**Culture medium of human BT-474 breast cancer cells after 0.05 µM rotenone**

Human BT-474 breast carcinoma cells were given 0.05 µM rotenone or the DMSO vehicle for 24 h in RPMI-1640 with dialysed serum, and the spent medium was then analysed. Rotenone is a potent inhibitor of mitochondrial complex I, active in the nanomolar range.

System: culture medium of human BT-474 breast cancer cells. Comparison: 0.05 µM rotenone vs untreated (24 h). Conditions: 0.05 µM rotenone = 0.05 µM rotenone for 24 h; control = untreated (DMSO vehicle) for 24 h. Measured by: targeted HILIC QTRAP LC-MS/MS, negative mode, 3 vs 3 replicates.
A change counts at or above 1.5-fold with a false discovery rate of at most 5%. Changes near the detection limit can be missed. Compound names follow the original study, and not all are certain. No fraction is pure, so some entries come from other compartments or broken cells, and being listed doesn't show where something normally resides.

Of 74 compounds compared, 4 were higher and 4 lower in “0.05 µM rotenone” than in “control”.

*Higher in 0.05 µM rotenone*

| compound | fold | consistent replicates |
| --- | --- | --- |
| Lactic acid | 3.4× | 3/3 |
| 4-Aminobenzoic acid | 2.5× | 3/3 |
| Acetic acid | 2.2× | 3/3 |
| Taurine | 1.9× | 3/3 |

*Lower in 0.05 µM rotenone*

| compound | fold | consistent replicates |
| --- | --- | --- |
| Glucose | 2.3× | 3/3 |
| 2-Oxoglutaric acid | 2× | 3/3 |
| Uric acid | 1.8× | 3/3 |
| Urea | 1.5× | 3/3 |

More lactate and less glucose in the medium point to greater glycolytic flux as cells compensate for blocked respiration. 2-Oxoglutarate in the medium is lower, in line with depleted TCA-cycle intermediates in cells whose NADH cannot be reoxidised.